== TCA cycle and related metabolites in human DIPG IV glioma cells in standard glutamine-containing medium ==

DIPG IV is a patient-derived diffuse intrinsic pontine glioma cell line carrying the histone H3 K27M mutation, grown as suspension cultures in regular medium containing glucose and glutamine. Cell pellets were analysed by GC-MS for a targeted panel of TCA cycle intermediates and related acids. Glutamine feeds the TCA cycle by conversion to glutamate and then alpha-ketoglutarate.

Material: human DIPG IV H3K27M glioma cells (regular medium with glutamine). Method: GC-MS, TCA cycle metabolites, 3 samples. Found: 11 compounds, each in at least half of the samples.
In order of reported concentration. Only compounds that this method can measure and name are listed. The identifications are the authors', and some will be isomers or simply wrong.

• Glutamic acid
• Lactic acid
• Aspartic acid
• Malic acid
• Citric acid
• Fumaric acid
• Succinic acid
• 2-Oxoglutaric acid
• 2-Hydroxyglutaric acid
• Isocitric acid
• cis-Aconitic acid

Glutamate and aspartate are both tied to glutamine catabolism through deamination and transamination.